Protein composition of dissociated whole mouse retina [1-216 of 1298]

Retinas from adult mice were dissociated into a cell suspension, the same material used as input for sorting rod and cone photoreceptors, and analysed by label-free data-independent mass spectrometry. In the mouse retina about 97% of photoreceptors are rods, so unsorted tissue is dominated by rod proteins alongside those of inner retinal neurons and Müller glia.

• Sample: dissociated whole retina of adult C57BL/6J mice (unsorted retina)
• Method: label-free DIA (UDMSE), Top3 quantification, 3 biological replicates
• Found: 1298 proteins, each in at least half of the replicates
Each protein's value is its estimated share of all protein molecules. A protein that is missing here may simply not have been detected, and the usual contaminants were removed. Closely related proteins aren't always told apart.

gene	description	amount (ppm)	detected_in
H3-5	Histone H3.3C	7800	3/3
Gnat1	Guanine nucleotide-binding protein G(t) subunit alpha-1	7300	3/3
Atp1a3	Sodium/potassium-transporting ATPase subunit alpha-3	6900	3/3
Hmgn1	Non-histone chromosomal protein HMG-14	6300	3/3
Ldha	L-lactate dehydrogenase A chain	6200	3/3
Eno1	Alpha-enolase	5900	3/3
Sag	S-arrestin	5900	3/3
H2bc7	Histone H2B type 1-F/J/L	5800	3/3
Rho	Rhodopsin	5200	3/3
Ywhaz	14-3-3 protein zeta/delta	4700	3/3
Pgam1	Phosphoglycerate mutase 1	4600	3/3
Pgk1	Phosphoglycerate kinase 1	4400	3/3
Hsp90aa1	Heat shock protein HSP 90-alpha	4400	3/3
Slc25a4	ADP/ATP translocase 1	4400	3/3
Pkm	Pyruvate kinase PKM	4200	3/3
Prph2	Peripherin-2	4100	3/3
Gpi	Glucose-6-phosphate isomerase	4100	3/3
Anp32a	Acidic leucine-rich nuclear phosphoprotein 32 family member A	4100	3/3
H4c1	Histone H4	4000	3/3
Atp5f1b	ATP synthase F(1) complex catalytic subunit beta, mitochondrial	4000	3/3
Aldoa	Fructose-bisphosphate aldolase A	4000	3/3
Got2	Aspartate aminotransferase, mitochondrial	3900	3/3
H2bc1	Histone H2B type 1-A	3900	3/3
Slc25a3	Solute carrier family 25 member 3	3800	3/3
Slc25a5	ADP/ATP translocase 2	3700	3/3
Hspa8	Heat shock cognate 71 kDa protein	3700	3/3
Atp5f1a	ATP synthase F(1) complex subunit alpha, mitochondrial	3600	3/3
Hnrnpa3	Heterogeneous nuclear ribonucleoprotein A3	3600	3/3
Tkt	Transketolase	3600	3/3
Anp32e	Acidic leucine-rich nuclear phosphoprotein 32 family member E	3600	3/3
Vamp2	Vesicle-associated membrane protein 2	3600	3/3
Gapdh	Glyceraldehyde-3-phosphate dehydrogenase	3500	3/3
Actb	Actin, cytoplasmic 1	3400	3/3
Nsf	Vesicle-fusing ATPase	3400	3/3
Stxbp1	Syntaxin-binding protein 1	3400	3/3
Atp5mk	ATP synthase F(0) complex subunit k, mitochondrial	3300	3/3
Cox4i1	Cytochrome c oxidase subunit 4 isoform 1, mitochondrial	3200	3/3
Gnao1	Guanine nucleotide-binding protein G(o) subunit alpha	3200	3/3
Atp5pb	ATP synthase peripheral stalk subunit b, mitochondrial	3200	3/3
Ca2	Carbonic anhydrase 2	3200	3/3
Vdac1	Non-selective voltage-gated ion channel VDAC1	3100	3/3
Macroh2a1	Core histone macro-H2A.1	3100	3/3
Hnrnpk	Heterogeneous nuclear ribonucleoprotein K	3100	3/3
Tubb5	Tubulin beta-5 chain	3100	3/3
Glul	Glutamine synthetase	3000	3/3
Hmgb2	High mobility group protein B2	3000	3/3
Rs1	Retinoschisin	3000	3/3
Hnrnpu	Heterogeneous nuclear ribonucleoprotein U	3000	3/3
Ran	GTP-binding nuclear protein Ran	3000	3/3
Ywhae	14-3-3 protein epsilon	2900	3/3
Epb41l2	Band 4.1-like protein 2	2900	3/3
Cisd1	CDGSH iron-sulfur domain-containing protein 1	2800	3/3
Uba52	Ubiquitin-ribosomal protein eL40 fusion protein	2800	3/3
Sv2b	Synaptic vesicle glycoprotein 2B	2800	3/3
Atp1b2	Sodium/potassium-transporting ATPase subunit beta-2	2800	3/3
Agpat3	1-acyl-sn-glycerol-3-phosphate acyltransferase gamma	2800	3/3
Hnrnpa2b1	Heterogeneous nuclear ribonucleoproteins A2/B1	2700	3/3
Bsg	Basigin	2700	3/3
Hsp90b1	Endoplasmin	2700	3/3
Cs	Citrate synthase, mitochondrial	2700	3/3
Rdh12	Retinol dehydrogenase 12	2700	3/3
Stx3	Syntaxin-3	2600	3/3
Ckb	Creatine kinase B-type	2600	3/3
Lmnb1	Lamin-B1	2600	3/3
Aco2	Aconitate hydratase, mitochondrial	2600	3/3
Dpysl2	Dihydropyrimidinase-related protein 2	2600	3/3
Rcvrn	Recoverin	2500	3/3
Hk1	Hexokinase-1	2500	3/3
Jup	Junction plakoglobin	2500	3/3
H2ac12	Histone H2A type 1-H	2500	3/3
Ncl	Nucleolin	2500	3/3
Mdh2	Malate dehydrogenase, mitochondrial	2500	3/3
Taldo1	Transaldolase	2400	3/3
H1-4	Histone H1.4	2400	3/3
Hmgb1	High mobility group protein B1	2400	3/3
Tuba3a	Tubulin alpha-3 chain	2400	2/3
Hnrnpa1	Heterogeneous nuclear ribonucleoprotein A1	2300	3/3
Canx	Calnexin	2300	3/3
Syt5	Synaptotagmin-5	2300	3/3
Ddx5	Probable ATP-dependent RNA helicase DDX5	2300	3/3
Tuba1a	Tubulin alpha-1A chain	2300	3/3
Vim	Vimentin	2300	3/3
Cltc	Clathrin heavy chain 1	2200	3/3
Ilf2	Interleukin enhancer-binding factor 2	2200	3/3
Hba	Hemoglobin subunit alpha	2200	3/3
Eef1a1	Elongation factor 1-alpha 1	2200	3/3
Cds2	Phosphatidate cytidylyltransferase 2	2200	3/3
Tuba4a	Tubulin alpha-4A chain	2200	2/3
Slc16a1	Monocarboxylate transporter 1	2200	3/3
Dek	Protein DEK	2200	3/3
Matr3	Matrin-3	2200	3/3
Sec22b	Vesicle-trafficking protein SEC22b	2200	3/3
Hacd3	Very-long-chain (3R)-3-hydroxyacyl-CoA dehydratase 3	2200	3/3
Ywhaq	14-3-3 protein theta	2200	3/3
Calr	Calreticulin	2100	3/3
Dynll2	Dynein light chain 2, cytoplasmic	2100	3/3
Idh3a	Isocitrate dehydrogenase [NAD] subunit alpha, mitochondrial	2100	3/3
Gdi1	Rab GDP dissociation inhibitor alpha	2100	3/3
Syt1	Synaptotagmin-1	2100	3/3
Ilf3	Interleukin enhancer-binding factor 3	2100	3/3
Mdh1	Malate dehydrogenase, cytoplasmic	2000	3/3
Uba1	Ubiquitin-like modifier-activating enzyme 1	2000	3/3
Hnrnpl	Heterogeneous nuclear ribonucleoprotein L	2000	3/3
Pygm	Glycogen phosphorylase, muscle form	2000	3/3
Hsp90ab1	Heat shock protein HSP 90-beta	2000	3/3
Hprt1	Hypoxanthine-guanine phosphoribosyltransferase	2000	3/3
Atp6v1e1	V-type proton ATPase subunit E 1	1900	3/3
Atp5mf	ATP synthase F(0) complex subunit f, mitochondrial	1900	3/3
Rlbp1	Retinaldehyde-binding protein 1	1900	3/3
Ckmt1	Creatine kinase U-type, mitochondrial	1900	3/3
Rab2a	Ras-related protein Rab-2A	1900	3/3
Uqcrb	Cytochrome b-c1 complex subunit 7	1900	3/3
Slc12a5	Solute carrier family 12 member 5	1900	3/3
Gnb1	Guanine nucleotide-binding protein G(I)/G(S)/G(T) subunit beta-1	1900	3/3
Pfkl	ATP-dependent 6-phosphofructokinase, liver type	1900	3/3
Sptbn1	Spectrin beta chain, non-erythrocytic 1	1900	3/3
Prdx1	Peroxiredoxin-1	1800	3/3
Dnajc5	DnaJ homolog subfamily C member 5	1800	3/3
Rps8	Small ribosomal subunit protein eS8	1800	3/3
Tpi1	Triosephosphate isomerase	1800	3/3
Fus	RNA-binding protein FUS	1800	3/3
Pde6a	Rod cGMP-specific 3',5'-cyclic phosphodiesterase subunit alpha	1800	3/3
Atp5mg	ATP synthase F(0) complex subunit g, mitochondrial	1800	3/3
H1-5	Histone H1.5	1800	3/3
Pcbp3	Poly(rC)-binding protein 3	1800	3/3
Ddx39b	Spliceosome RNA helicase Ddx39b	1700	3/3
H2bc21	Histone H2B type 2-E	1700	3/3
Slc25a22	Mitochondrial glutamate carrier 1	1700	3/3
Hnrnpd	Heterogeneous nuclear ribonucleoprotein D0	1700	3/3
Slc25a12	Electrogenic aspartate/glutamate antiporter SLC25A12, mitochondrial	1700	3/3
Ppia	Peptidyl-prolyl cis-trans isomerase A	1700	3/3
P4hb	Protein disulfide-isomerase	1700	3/3
Atp5mj	ATP synthase F(0) complex subunit j, mitochondrial	1700	3/3
Rom1	Rod outer segment membrane protein 1	1700	3/3
Hnrnpc	Heterogeneous nuclear ribonucleoproteins C1/C2	1700	3/3
Got1	Aspartate aminotransferase, cytoplasmic	1700	3/3
Tuba1b	Tubulin alpha-1B chain	1700	3/3
Atp6v0a1	V-type proton ATPase 116 kDa subunit a 1	1700	3/3
Slc2a1	Solute carrier family 2, facilitated glucose transporter member 1	1700	3/3
Dhx9	ATP-dependent RNA helicase A	1600	3/3
Krr1	KRR1 small subunit processome component homolog	1600	2/3
Ssb	Lupus La protein homolog	1600	3/3
Gstp1	Glutathione S-transferase P 1	1600	3/3
Hp1bp3	Heterochromatin protein 1-binding protein 3	1600	3/3
Syp	Synaptophysin	1600	3/3
Pkp1	Plakophilin-1	1500	3/3
Ndufa4	Cytochrome c oxidase subunit NDUFA4	1500	3/3
Crocc	Rootletin	1500	3/3
Snrpd3	Small nuclear ribonucleoprotein Sm D3	1500	3/3
Uqcrfs1	Cytochrome b-c1 complex subunit Rieske, mitochondrial	1500	3/3
Hnrnpab	Heterogeneous nuclear ribonucleoprotein A/B	1500	3/3
Npm1	Nucleophosmin	1500	3/3
Rpl22	Large ribosomal subunit protein eL22	1500	3/3
Mecp2	Methyl-CpG-binding protein 2	1500	3/3
Sptan1	Spectrin alpha chain, non-erythrocytic 1	1500	3/3
Hdgfl3	Hepatoma-derived growth factor-related protein 3	1500	3/3
Rpsa	Small ribosomal subunit protein uS2	1500	3/3
Ahcy	Adenosylhomocysteinase	1500	3/3
Opn1sw	Short-wave-sensitive opsin 1	1500	3/3
Cds1	Phosphatidate cytidylyltransferase 1	1500	3/3
Hk2	Hexokinase-2	1500	3/3
Hmgn5	High mobility group nucleosome-binding domain-containing protein 5	1500	3/3
Syngr1	Synaptogyrin-1	1500	2/3
Dpysl3	Dihydropyrimidinase-related protein 3	1400	3/3
Dync1h1	Cytoplasmic dynein 1 heavy chain 1	1400	3/3
Rtn4	Reticulon-4	1400	3/3
Vcp	Transitional endoplasmic reticulum ATPase	1400	3/3
Rab3a	Ras-related protein Rab-3A	1400	3/3
Gpm6a	Neuronal membrane glycoprotein M6-a	1400	3/3
Slc25a11	Mitochondrial 2-oxoglutarate/malate carrier protein	1400	3/3
Ndufs3	NADH dehydrogenase [ubiquinone] iron-sulfur protein 3, mitochondrial	1400	3/3
Slc17a7	Vesicular glutamate transporter 1	1400	3/3
Cycs	Cytochrome c, somatic	1400	3/3
Hspa5	Endoplasmic reticulum chaperone BiP	1400	3/3
Mif	Macrophage migration inhibitory factor	1400	3/3
Hspd1	60 kDa heat shock protein, mitochondrial	1400	3/3
H2az1	Histone H2A.Z	1400	3/3
Atp5po	ATP synthase peripheral stalk subunit OSCP, mitochondrial	1400	3/3
Cadm2	Cell adhesion molecule 2	1400	3/3
H1-1	Histone H1.1	1300	3/3
Lrpprc	Leucine-rich PPR motif-containing protein, mitochondrial	1300	3/3
Atp2a2	Sarcoplasmic/endoplasmic reticulum calcium ATPase 2	1300	3/3
Aldoc	Fructose-bisphosphate aldolase C	1300	3/3
Ddx17	Probable ATP-dependent RNA helicase DDX17	1300	3/3
Tsn	Translin	1300	3/3
Arf1	ADP-ribosylation factor 1	1300	3/3
Myef2	Myelin expression factor 2	1300	3/3
Cox6c	Cytochrome c oxidase subunit 6C	1300	3/3
Eef1g	Elongation factor 1-gamma	1300	3/3
Snap91	Clathrin coat assembly protein AP180	1300	3/3
Vapa	Vesicle-associated membrane protein-associated protein A	1300	3/3
Prpf8	Pre-mRNA-processing-splicing factor 8	1300	3/3
Sumo2	Small ubiquitin-related modifier 2	1300	3/3
Atp5me	ATP synthase F(0) complex subunit e, mitochondrial	1300	3/3
Gnat2	Guanine nucleotide-binding protein G(t) subunit alpha-2	1300	3/3
Snrnp70	U1 small nuclear ribonucleoprotein 70 kDa	1300	3/3
Snrpa	U1 small nuclear ribonucleoprotein A	1300	3/3
Atp2b1	Plasma membrane calcium-transporting ATPase 1	1300	3/3
Farsb	Phenylalanine--tRNA ligase beta subunit	1300	3/3
Cnga1	Cyclic nucleotide-gated channel alpha-1	1300	3/3
Apex1	DNA repair nuclease/redox regulator APEX1	1200	3/3
Tmed9	Transmembrane emp24 domain-containing protein 9	1200	3/3
Cct4	T-complex protein 1 subunit delta	1200	3/3
Fam162a	Protein FAM162A	1200	3/3
Pcbp2	Poly(rC)-binding protein 2	1200	3/3
Srsf4	Serine/arginine-rich splicing factor 4	1200	3/3
Sub1	Activated RNA polymerase II transcriptional coactivator p15	1200	3/3
Psip1	PC4 and SFRS1-interacting protein	1200	3/3
Tmem109	Voltage-gated monoatomic cation channel TMEM109	1200	3/3
Tubb3	Tubulin beta-3 chain	1200	3/3
Reep6	Receptor expression-enhancing protein 6	1200	3/3
Ptma	Prothymosin alpha	1200	3/3
Pea15	Astrocytic phosphoprotein PEA-15	1200	2/3
Mtco1	Cytochrome c oxidase subunit 1	1200	3/3
Dad1	Dolichyl-diphosphooligosaccharide--protein glycosyltransferase subunit DAD1	1200	3/3
Ttc23l	Tetratricopeptide repeat protein 23-like	1200	2/3

Rod phototransduction and outer-segment proteins rank near the top, including rod transducin alpha (Gnat1), S-arrestin, rhodopsin and peripherin-2. This reflects how strongly rods dominate the photoreceptor layer. Glycolytic enzymes are also prominent, as are glutamine synthetase and carbonic anhydrase 2, which are typical of Müller glia, and retinoschisin.